**MMD1 (Isoleucine biosynthesis protein), Candida albicans**

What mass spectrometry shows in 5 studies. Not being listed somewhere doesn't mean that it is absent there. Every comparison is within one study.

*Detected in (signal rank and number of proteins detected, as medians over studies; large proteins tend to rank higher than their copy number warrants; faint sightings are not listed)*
  cultured cells — rank 510 of 3600 (3 studies, 200 to 650)
  bone marrow-derived macrophages (Mus musculus with Candida albicans) — rank 940 of 9300 (1 study)

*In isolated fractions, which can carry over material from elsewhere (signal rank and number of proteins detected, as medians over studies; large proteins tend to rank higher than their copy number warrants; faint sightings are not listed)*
  cultured cells, mitochondria — rank 93 of 2000 (1 study)